# MXC9.20 – At5g12240, Arabidopsis thaliana

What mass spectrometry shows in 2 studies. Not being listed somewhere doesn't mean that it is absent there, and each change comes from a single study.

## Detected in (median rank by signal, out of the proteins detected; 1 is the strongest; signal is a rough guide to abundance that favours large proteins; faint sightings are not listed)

whole plant — #4200 of 10000 (1 study)

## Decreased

imbibed (48 h) vs after-ripened seeds, monosomal fraction, in seeds of Arabidopsis thaliana accession Cvi-0: 2.1-fold (n=3)
Cvi-0 vs Col-0, imbibed seeds, monosomal fraction, in seeds of Arabidopsis thaliana accession Cvi-0 vs seeds of Arabidopsis thaliana accession Col-0: 2.6-fold (n=3)